Title: Glycine max SLE3, Protein SLE3

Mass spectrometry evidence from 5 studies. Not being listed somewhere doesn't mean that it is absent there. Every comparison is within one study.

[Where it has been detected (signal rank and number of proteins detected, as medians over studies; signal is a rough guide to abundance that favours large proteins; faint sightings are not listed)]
- seed  rank 54 of 3500 (1 study)
- soy milk  rank 28 of 160 (1 study)
- alternative protein food  rank 180 of 4300 (1 study)
- tempeh (microbial community with Glycine max)  rank 300 of 1100 (1 study)
- tofu  rank 530 of 1300 (1 study)

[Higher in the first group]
- 50 mM CaCl2 vs water [radicles of germinating soybean seeds]: 3.8x (n=3)